## BPNT2 – Golgi-resident adenosine 3',5'-bisphosphate 3'-phosphatase, Macaca mulatta

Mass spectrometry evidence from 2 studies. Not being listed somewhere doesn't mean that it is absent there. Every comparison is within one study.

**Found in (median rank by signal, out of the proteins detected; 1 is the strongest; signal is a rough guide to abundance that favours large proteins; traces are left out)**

  cerebrospinal fluid: rank 300 of 750 (1 study)
  liver: rank 1600 of 4900 (1 study)
  adrenal gland: rank 2800 of 7100 (1 study)
  pituitary gland: rank 2900 of 7200 (1 study)
  stomach: rank 2800 of 6600 (1 study)
  femoral artery: rank 2400 of 3500 (1 study)
  aortic arch: rank 3100 of 4800 (1 study)
  hypothalamus: rank 3700 of 6100 (1 study)
  frontal pole: rank 3900 of 6000 (1 study)
  supramarginal gyrus: rank 4100 of 6200 (1 study)
  spleen: rank 4200 of 6400 (1 study)